Plasmodium falciparum PF3D7_1460000 (Biotin--protein ligase 2) [Q8IKN1]

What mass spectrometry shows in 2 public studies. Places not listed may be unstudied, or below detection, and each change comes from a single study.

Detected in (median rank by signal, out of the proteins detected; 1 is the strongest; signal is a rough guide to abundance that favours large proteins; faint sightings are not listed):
stage V gametocytes	no. 1100 of 2300 (1 study)
cultured cells	no. 1500 of 4100 (1 study)

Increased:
Plasmodium falciparum parasites in cultured human red blood cells, whole cell lysate | GID1 knockout vs wild type | 1.6x (n=5)